## Plasmodium falciparum PF3D7_0523900, MerC domain-containing protein, putative

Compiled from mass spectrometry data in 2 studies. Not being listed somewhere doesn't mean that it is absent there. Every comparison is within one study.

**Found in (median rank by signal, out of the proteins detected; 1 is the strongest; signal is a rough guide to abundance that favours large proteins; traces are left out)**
gametocytes; rank 2200 of 4300 (1 study)
cultured cells; rank 2200 of 4200 (1 study)

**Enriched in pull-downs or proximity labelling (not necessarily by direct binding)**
rapalog-induced miniTurbo recruitment to PfVAP vs no rapalog — streptavidin pull-downs from Plasmodium falciparum 3D7 blood-stage parasites expressing 2xFKBP-PfVAP and FRB-miniTurbo — 2.4-fold (n=3)